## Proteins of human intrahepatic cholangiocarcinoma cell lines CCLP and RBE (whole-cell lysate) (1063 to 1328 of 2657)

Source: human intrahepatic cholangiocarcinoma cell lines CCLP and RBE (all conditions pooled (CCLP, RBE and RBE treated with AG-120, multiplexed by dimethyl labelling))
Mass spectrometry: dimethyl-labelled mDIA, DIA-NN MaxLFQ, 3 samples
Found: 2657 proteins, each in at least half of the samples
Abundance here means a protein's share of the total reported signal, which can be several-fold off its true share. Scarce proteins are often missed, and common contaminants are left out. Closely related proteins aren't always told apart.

| Rank | Gene | Description | Share (ppm) |
| --- | --- | --- | --- |
| 1063 | EMC2 | ER membrane protein complex subunit 2 | 180 |
| 1064 | SARS1 | Serine--tRNA ligase, cytoplasmic | 180 |
| 1065 | RRBP1 | Ribosome-binding protein 1 | 180 |
| 1066 | CAT | Catalase | 180 |
| 1067 | SAFB | Scaffold attachment factor B1 | 180 |
| 1068 | PYGL | Glycogen phosphorylase, liver form | 180 |
| 1069 | KPNA2 | Importin subunit alpha-1 | 180 |
| 1070 | BZW2 | eIF5-mimic protein 1 | 180 |
| 1071 | VBP1 | Prefoldin subunit 3 | 180 |
| 1072 | EIF3B | Eukaryotic translation initiation factor 3 subunit B | 180 |
| 1073 | ATP6V1A | V-type proton ATPase catalytic subunit A | 170 |
| 1074 | CNBP | CCHC-type zinc finger nucleic acid binding protein | 170 |
| 1075 | CDV3 | Protein CDV3 homolog | 170 |
| 1076 | EPS8L2 | Epidermal growth factor receptor kinase substrate 8-like protein 2 | 170 |
| 1077 | SORD | Sorbitol dehydrogenase | 170 |
| 1078 | SSR4 | Translocon-associated protein subunit delta | 170 |
| 1079 | U2AF1 | Splicing factor U2AF 35 kDa subunit | 170 |
| 1080 | PFAS | Phosphoribosylformylglycinamidine synthase | 170 |
| 1081 | MYH10 | Myosin-10 | 170 |
| 1082 | BCLAF1 | Bcl-2-associated transcription factor 1 | 170 |
| 1083 | GSTM3 | Glutathione S-transferase Mu 3 | 170 |
| 1084 | MYCBP | c-Myc-binding protein | 170 |
| 1085 | MRRF | Ribosome-recycling factor, mitochondrial | 170 |
| 1086 | NDUFB10 | NADH dehydrogenase [ubiquinone] 1 beta subcomplex subunit 10 | 170 |
| 1087 | PTPN11 | Tyrosine-protein phosphatase non-receptor type 11 | 170 |
| 1088 | IGF2BP1 | Insulin-like growth factor 2 mRNA-binding protein 1 | 170 |
| 1089 | HDGFL2 | Hepatoma-derived growth factor-related protein 2 | 170 |
| 1090 | TRIP6 | Thyroid receptor-interacting protein 6 | 170 |
| 1091 | PDHA1 | Pyruvate dehydrogenase E1 component subunit alpha, somatic form, mitochondrial | 170 |
| 1092 | CARHSP1 | Calcium-regulated heat-stable protein 1 | 170 |
| 1093 | MCAM | Cell surface glycoprotein MUC18 | 170 |
| 1094 | TMX1 | Thioredoxin-related transmembrane protein 1 | 170 |
| 1095 | U2AF2 | Splicing factor U2AF 65 kDa subunit | 170 |
| 1096 | CD47 | Leukocyte surface antigen CD47 | 170 |
| 1097 | PSPC1 | Paraspeckle component 1 | 170 |
| 1098 | PGRMC2 | Membrane-associated progesterone receptor component 2 | 170 |
| 1099 | DPM3 | Dolichol-phosphate mannosyltransferase subunit 3 | 170 |
| 1100 | TCEA1 | Transcription elongation factor A protein 1 | 170 |
| 1101 | HEBP1 | Heme-binding protein 1 | 170 |
| 1102 | MRPL38 | Large ribosomal subunit protein mL38 | 170 |
| 1103 | PPP1CB | Serine/threonine-protein phosphatase PP1-beta catalytic subunit | 170 |
| 1104 | GNL3 | Guanine nucleotide-binding protein-like 3 | 170 |
| 1105 | XPO1 | Exportin-1 | 170 |
| 1106 | FLII | Protein flightless-1 homolog | 170 |
| 1107 | DNAAF5 | Dynein axonemal assembly factor 5 | 170 |
| 1108 | EPDR1 | Mammalian ependymin-related protein 1 | 170 |
| 1109 | OCIAD1 | OCIA domain-containing protein 1 | 170 |
| 1110 | SKIC3 | Superkiller complex protein 3 | 170 |
| 1111 | SPR | Sepiapterin reductase | 170 |
| 1112 | G3BP2 | Ras GTPase-activating protein-binding protein 2 | 170 |
| 1113 | TOMM40 | Mitochondrial import receptor subunit TOM40 homolog | 170 |
| 1114 | PSMD8 | 26S proteasome non-ATPase regulatory subunit 8 | 170 |
| 1115 | GART | Trifunctional purine biosynthetic protein adenosine-3 | 170 |
| 1116 | EBNA1BP2 | Probable rRNA-processing protein EBP2 | 170 |
| 1117 | CLINT1 | Clathrin interactor 1 | 170 |
| 1118 | ADAM10 | Disintegrin and metalloproteinase domain-containing protein 10 | 170 |
| 1119 | VAMP8 | Vesicle-associated membrane protein 8 | 170 |
| 1120 | RPL37A | Large ribosomal subunit protein eL43 | 170 |
| 1121 | WBP11 | WW domain-binding protein 11 | 170 |
| 1122 | FHL3 | Four and a half LIM domains protein 3 | 170 |
| 1123 | PRPF8 | Pre-mRNA-processing-splicing factor 8 | 170 |
| 1124 | CNOT1 | CCR4-NOT transcription complex subunit 1 | 170 |
| 1125 | MCM3 | DNA replication licensing factor MCM3 | 170 |
| 1126 | GPS1 | COP9 signalosome complex subunit 1 | 170 |
| 1127 | DDX47 | Probable ATP-dependent RNA helicase DDX47 | 170 |
| 1128 | ENSA | Alpha-endosulfine | 170 |
| 1129 | TJP2 | Tight junction protein 2 | 160 |
| 1130 | CEMIP2 | Cell surface hyaluronidase CEMIP2 | 160 |
| 1131 | NTPCR | Cancer-related nucleoside-triphosphatase | 160 |
| 1132 | USP7 | Ubiquitin carboxyl-terminal hydrolase 7 | 160 |
| 1133 | PSMC5 | 26S proteasome regulatory subunit 8 | 160 |
| 1134 | BANF1 | Barrier-to-autointegration factor | 160 |
| 1135 | LBR | Delta(14)-sterol reductase LBR | 160 |
| 1136 | CFL2 | Cofilin-2 | 160 |
| 1137 | TSN | Translin | 160 |
| 1138 | DNAJC9 | DnaJ homolog subfamily C member 9 | 160 |
| 1139 | SRPRB | Signal recognition particle receptor subunit beta | 160 |
| 1140 | SMARCE1 | SWI/SNF-related matrix-associated actin-dependent regulator of chromatin subfamily E member 1 | 160 |
| 1141 | USP47 | Ubiquitin carboxyl-terminal hydrolase 47 | 160 |
| 1142 | FXR1 | RNA-binding protein FXR1 | 160 |
| 1143 | CPSF7 | Cleavage and polyadenylation specificity factor subunit 7 | 160 |
| 1144 | NPC2 | NPC intracellular cholesterol transporter 2 | 160 |
| 1145 | SNX6 | Sorting nexin-6 | 160 |
| 1146 | NTMT1 | N-terminal Xaa-Pro-Lys N-methyltransferase 1 | 160 |
| 1147 | DNAJB11 | DnaJ homolog subfamily B member 11 | 160 |
| 1148 | MID1 | E3 ubiquitin-protein ligase Midline-1 | 160 |
| 1149 | SRP54 | Signal recognition particle subunit SRP54 | 160 |
| 1150 | REXO2 | Oligoribonuclease, mitochondrial | 160 |
| 1151 | TOMM22 | Mitochondrial import receptor subunit TOM22 homolog | 160 |
| 1152 | CTBP1 | C-terminal-binding protein 1 | 160 |
| 1153 | MLEC | Malectin | 160 |
| 1154 | HTT | Huntingtin | 160 |
| 1155 | GGH | Gamma-glutamyl hydrolase | 160 |
| 1156 | PDCD5 | Programmed cell death protein 5 | 160 |
| 1157 | TMA7 | Translation machinery-associated protein 7 | 160 |
| 1158 | TMED2 | Transmembrane emp24 domain-containing protein 2 | 160 |
| 1159 | CYRIB | CYFIP-related Rac1 interactor B | 160 |
| 1160 | NDUFS3 | NADH dehydrogenase [ubiquinone] iron-sulfur protein 3, mitochondrial | 160 |
| 1161 | AK3 | GTP:AMP phosphotransferase AK3, mitochondrial | 160 |
| 1162 | LGALS9 | Galectin-9 | 160 |
| 1163 | UBE2K | Ubiquitin-conjugating enzyme E2 K | 160 |
| 1164 | S100A16 | Protein S100-A16 | 160 |
| 1165 | PLOD3 | Multifunctional procollagen lysine hydroxylase and glycosyltransferase LH3 | 160 |
| 1166 | MACROH2A1 | Core histone macro-H2A.1 | 160 |
| 1167 | PMPCB | Mitochondrial-processing peptidase subunit beta | 160 |
| 1168 | DNAJA3 | DnaJ homolog subfamily A member 3, mitochondrial | 160 |
| 1169 | IGF2BP2 | Insulin-like growth factor 2 mRNA-binding protein 2 | 160 |
| 1170 | UBA2 | SUMO-activating enzyme subunit 2 | 160 |
| 1171 | MCM7 | DNA replication licensing factor MCM7 | 160 |
| 1172 | UBTF | Nucleolar transcription factor 1 | 160 |
| 1173 | HDLBP | Vigilin | 160 |
| 1174 | PRXL2A | Peroxiredoxin-like 2A | 160 |
| 1175 | GHITM | Growth hormone-inducible transmembrane protein | 160 |
| 1176 | EPS8 | Epidermal growth factor receptor kinase substrate 8 | 160 |
| 1177 | MSN | Moesin | 160 |
| 1178 | LGALS3BP | Galectin-3-binding protein | 160 |
| 1179 | RPS23 | Small ribosomal subunit protein uS12 | 160 |
| 1180 | DPP3 | Dipeptidyl peptidase 3 | 160 |
| 1181 | ATP5F1E/ATP5F1EP2 | ATP synthase F(1) complex subunit epsilon, mitochondrial | 160 |
| 1182 | CTNND1 | Catenin delta-1 | 160 |
| 1183 | DNAJA2 | DnaJ homolog subfamily A member 2 | 160 |
| 1184 | MRPL46 | Large ribosomal subunit protein mL46 | 160 |
| 1185 | PDCD11 | Protein RRP5 homolog | 160 |
| 1186 | PRPF31 | U4/U6 small nuclear ribonucleoprotein Prp31 | 160 |
| 1187 | PAK4 | Serine/threonine-protein kinase PAK 4 | 160 |
| 1188 | MCM5 | DNA replication licensing factor MCM5 | 160 |
| 1189 | TBCB | Tubulin-folding cofactor B | 160 |
| 1190 | EIF1AX | Eukaryotic translation initiation factor 1A, X-chromosomal | 160 |
| 1191 | DNM1L | Dynamin-1-like protein | 150 |
| 1192 | CBX1 | Chromobox protein homolog 1 | 150 |
| 1193 | ZNF706 | Zinc finger protein 706 | 150 |
| 1194 | THUMPD1 | THUMP domain-containing protein 1 | 150 |
| 1195 | FLOT1 | Flotillin-1 | 150 |
| 1196 | LIMS1 | LIM and senescent cell antigen-like-containing domain protein 1 | 150 |
| 1197 | PDHX | Pyruvate dehydrogenase protein X component, mitochondrial | 150 |
| 1198 | SUMF2 | Inactive C-alpha-formylglycine-generating enzyme 2 | 150 |
| 1199 | HCFC1 | Host cell factor 1 | 150 |
| 1200 | ARPC5L | Actin-related protein 2/3 complex subunit 5-like protein | 150 |
| 1201 | MARS1 | Methionine--tRNA ligase, cytoplasmic | 150 |
| 1202 | DKC1 | H/ACA ribonucleoprotein complex subunit DKC1 | 150 |
| 1203 | RRP9 | U3 small nucleolar RNA-interacting protein 2 | 150 |
| 1204 | BOP1 | Ribosome biogenesis protein BOP1 | 150 |
| 1205 | VAMP3 | Vesicle-associated membrane protein 3 | 150 |
| 1206 | AIMP1 | Aminoacyl tRNA synthase complex-interacting multifunctional protein 1 | 150 |
| 1207 | PRKCA | Protein kinase C alpha type | 150 |
| 1208 | RO60 | RNA-binding protein RO60 | 150 |
| 1209 | REEP5 | Receptor expression-enhancing protein 5 | 150 |
| 1210 | SCO1 | Protein SCO1 homolog, mitochondrial | 150 |
| 1211 | CAPZA2 | F-actin-capping protein subunit alpha-2 | 150 |
| 1212 | ABCF1 | ATP-binding cassette sub-family F member 1 | 150 |
| 1213 | DERPC | Decreased expression in renal and prostate cancer protein | 150 |
| 1214 | NDUFA10 | NADH dehydrogenase [ubiquinone] 1 alpha subcomplex subunit 10, mitochondrial | 150 |
| 1215 | HYOU1 | Hypoxia up-regulated protein 1 | 150 |
| 1216 | PALS2 | Protein PALS2 | 150 |
| 1217 | RAB21 | Ras-related protein Rab-21 | 150 |
| 1218 | FKBP3 | Peptidyl-prolyl cis-trans isomerase FKBP3 | 150 |
| 1219 | PRNP | Major prion protein | 150 |
| 1220 | PAPSS1 | Bifunctional 3'-phosphoadenosine 5'-phosphosulfate synthase 1 | 150 |
| 1221 | UBE2V2 | Ubiquitin-conjugating enzyme E2 variant 2 | 150 |
| 1222 | COMT | Catechol O-methyltransferase | 150 |
| 1223 | KPNA1 | Importin subunit alpha-5 | 150 |
| 1224 | NAPA | Alpha-soluble NSF attachment protein | 150 |
| 1225 | PDCD4 | Programmed cell death protein 4 | 150 |
| 1226 | ACBD3 | Golgi resident protein GCP60 | 150 |
| 1227 | LSM7 | U6 snRNA-associated Sm-like protein LSm7 | 150 |
| 1228 | CD63 | CD63 antigen | 150 |
| 1229 | NIPSNAP1 | Protein NipSnap homolog 1 | 150 |
| 1230 | PRPF6 | Pre-mRNA-processing factor 6 | 150 |
| 1231 | YTHDF2 | YTH domain-containing family protein 2 | 150 |
| 1232 | AKR7A2 | Aflatoxin B1 aldehyde reductase member 2 | 150 |
| 1233 | BOLA2 | BolA-like protein 2 | 150 |
| 1234 | COX5A | Cytochrome c oxidase subunit 5A, mitochondrial | 150 |
| 1235 | GLS | Glutaminase kidney isoform, mitochondrial | 150 |
| 1236 | RIDA | 2-iminobutanoate/2-iminopropanoate deaminase | 150 |
| 1237 | SF3B5 | Splicing factor 3B subunit 5 | 150 |
| 1238 | KDM1A | Lysine-specific histone demethylase 1A | 150 |
| 1239 | MAVS | Mitochondrial antiviral-signaling protein | 150 |
| 1240 | CNP | 2',3'-cyclic-nucleotide 3'-phosphodiesterase | 150 |
| 1241 | AP3B1 | AP-3 complex subunit beta-1 | 150 |
| 1242 | PCCB | Propionyl-CoA carboxylase beta chain, mitochondrial | 150 |
| 1243 | CTPS1 | CTP synthase 1 | 150 |
| 1244 | WDR77 | Methylosome protein WDR77 | 150 |
| 1245 | NAMPT | Nicotinamide phosphoribosyltransferase | 150 |
| 1246 | MACROD1 | ADP-ribose glycohydrolase MACROD1 | 150 |
| 1247 | GALM | Galactose mutarotase | 150 |
| 1248 | DARS2 | Aspartate--tRNA ligase, mitochondrial | 150 |
| 1249 | IVD | Isovaleryl-CoA dehydrogenase, mitochondrial | 150 |
| 1250 | PGM1 | Phosphoglucomutase-1 | 150 |
| 1251 | EMG1 | Ribosomal RNA small subunit methyltransferase NEP1 | 150 |
| 1252 | COX6B1 | Cytochrome c oxidase subunit 6B1 | 150 |
| 1253 | ABHD10 | Palmitoyl-protein thioesterase ABHD10, mitochondrial | 140 |
| 1254 | TBL2 | Transducin beta-like protein 2 | 140 |
| 1255 | RBM12 | RNA-binding protein 12 | 140 |
| 1256 | VAMP7 | Vesicle-associated membrane protein 7 | 140 |
| 1257 | MCM6 | DNA replication licensing factor MCM6 | 140 |
| 1258 | PSMD5 | 26S proteasome non-ATPase regulatory subunit 5 | 140 |
| 1259 | ADGRL2 | Adhesion G protein-coupled receptor L2 | 140 |
| 1260 | ACOT7 | Cytosolic acyl coenzyme A thioester hydrolase | 140 |
| 1261 | NAT10 | RNA cytidine acetyltransferase | 140 |
| 1262 | HEBP2 | Heme-binding protein 2 | 140 |
| 1263 | CTSA | Lysosomal protective protein | 140 |
| 1264 | HSD17B10 | 3-hydroxyacyl-CoA dehydrogenase type-2 | 140 |
| 1265 | FTO | Alpha-ketoglutarate-dependent dioxygenase FTO | 140 |
| 1266 | DCTN3 | Dynactin subunit 3 | 140 |
| 1267 | PTPA | Serine/threonine-protein phosphatase 2A activator | 140 |
| 1268 | PPP2CA | Serine/threonine-protein phosphatase 2A catalytic subunit alpha isoform | 140 |
| 1269 | RPRD1B | Regulation of nuclear pre-mRNA domain-containing protein 1B | 140 |
| 1270 | GNAI1 | Guanine nucleotide-binding protein G(i) subunit alpha-1 | 140 |
| 1271 | LSM6 | U6 snRNA-associated Sm-like protein LSm6 | 140 |
| 1272 | TBC1D13 | TBC1 domain family member 13 | 140 |
| 1273 | RCL1 | RNA 3'-terminal phosphate cyclase-like protein | 140 |
| 1274 | PLIN2 | Perilipin-2 | 140 |
| 1275 | SPTLC1 | Serine palmitoyltransferase 1 | 140 |
| 1276 | GAPVD1 | GTPase-activating protein and VPS9 domain-containing protein 1 | 140 |
| 1277 | EIF2A | Eukaryotic translation initiation factor 2A | 140 |
| 1278 | RCC2 | Protein RCC2 | 140 |
| 1279 | ECHDC1 | Ethylmalonyl-CoA decarboxylase | 140 |
| 1280 | EIF4G2 | Eukaryotic translation initiation factor 4 gamma 2 | 140 |
| 1281 | FEN1 | Flap endonuclease 1 | 140 |
| 1282 | ATP6V1C1 | V-type proton ATPase subunit C 1 | 140 |
| 1283 | HIP1R | Huntingtin-interacting protein 1-related protein | 140 |
| 1284 | PPID | Peptidyl-prolyl cis-trans isomerase D | 140 |
| 1285 | OGA | Protein O-GlcNAcase | 140 |
| 1286 | SRP72 | Signal recognition particle subunit SRP72 | 140 |
| 1287 | NUP107 | Nuclear pore complex protein Nup107 | 140 |
| 1288 | PHF5A | PHD finger-like domain-containing protein 5A | 140 |
| 1289 | GNG12 | Guanine nucleotide-binding protein G(I)/G(S)/G(O) subunit gamma-12 | 140 |
| 1290 | OGDH | 2-oxoglutarate dehydrogenase complex component E1 | 140 |
| 1291 | AP2M1 | AP-2 complex subunit mu | 140 |
| 1292 | BAG6 | Large proline-rich protein BAG6 | 140 |
| 1293 | DDX23 | Probable ATP-dependent RNA helicase DDX23 | 140 |
| 1294 | SLC2A1 | Solute carrier family 2, facilitated glucose transporter member 1 | 140 |
| 1295 | RNMT | mRNA cap guanine-N(7) methyltransferase | 140 |
| 1296 | SDSL | Serine dehydratase-like | 140 |
| 1297 | RPAP3 | RNA polymerase II-associated protein 3 | 140 |
| 1298 | AP2A2 | AP-2 complex subunit alpha-2 | 140 |
| 1299 | PUM1 | Pumilio homolog 1 | 140 |
| 1300 | GATD3 | Glutamine amidotransferase-like class 1 domain-containing protein 3, mitochondrial | 140 |
| 1301 | NUP153 | Nuclear pore complex protein Nup153 | 140 |
| 1302 | RRS1 | Ribosome biogenesis regulatory protein homolog | 140 |
| 1303 | ASAH1 | Acid ceramidase | 140 |
| 1304 | SH3GL1 | Endophilin-A2 | 140 |
| 1305 | PTRH2 | Peptidyl-tRNA hydrolase 2, mitochondrial | 140 |
| 1306 | MACF1 | Microtubule-actin cross-linking factor 1, isoforms 1/2/3/4/5 | 140 |
| 1307 | SRRT | Serrate RNA effector molecule homolog | 140 |
| 1308 | TMED7 | Transmembrane emp24 domain-containing protein 7 | 140 |
| 1309 | NSF | Vesicle-fusing ATPase | 140 |
| 1310 | HUWE1 | E3 ubiquitin-protein ligase HUWE1 | 140 |
| 1311 | EIF3D | Eukaryotic translation initiation factor 3 subunit D | 140 |
| 1312 | COPG2 | Coatomer subunit gamma-2 | 140 |
| 1313 | PNP | Purine nucleoside phosphorylase | 140 |
| 1314 | HK1 | Hexokinase-1 | 140 |
| 1315 | SF3A3 | Splicing factor 3A subunit 3 | 140 |
| 1316 | TTLL12 | Tubulin--tyrosine ligase-like protein 12 | 140 |
| 1317 | NAA15 | N-alpha-acetyltransferase 15, NatA auxiliary subunit | 140 |
| 1318 | AGPS | Alkyldihydroxyacetonephosphate synthase, peroxisomal | 140 |
| 1319 | RASA1 | Ras GTPase-activating protein 1 | 140 |
| 1320 | SVIL | Supervillin | 140 |
| 1321 | WBP2 | WW domain-binding protein 2 | 140 |
| 1322 | NOL6 | Nucleolar protein 6 | 140 |
| 1323 | FHL1 | Four and a half LIM domains protein 1 | 140 |
| 1324 | RAB31 | Ras-related protein Rab-31 | 140 |
| 1325 | SPAG7 | Sperm-associated antigen 7 | 140 |
| 1326 | PRPS2 | Ribose-phosphate pyrophosphokinase 2 | 140 |
| 1327 | DTD1 | D-aminoacyl-tRNA deacylase 1 | 140 |
| 1328 | GNAQ | Guanine nucleotide-binding protein G(q) subunit alpha | 140 |